# SPAC637.06 Uncharacterized alpha-1,2-galactosyltransferase C637.06 in Schizosaccharomyces pombe

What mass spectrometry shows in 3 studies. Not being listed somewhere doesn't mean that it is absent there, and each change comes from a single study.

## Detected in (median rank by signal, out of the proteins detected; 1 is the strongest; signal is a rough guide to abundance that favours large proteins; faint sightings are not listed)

cultured cells [no. 1600 of 3000 (2 studies)]

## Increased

thiamine (6 h, slp1 repression) vs 0 h, in fission yeast p41-nmt1:slp1 cells grown in EMM: 1.5x (n=4)

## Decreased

phosphate-free medium for 24 h vs before starvation, in Schizosaccharomyces pombe whole-cell lysates: 1.4x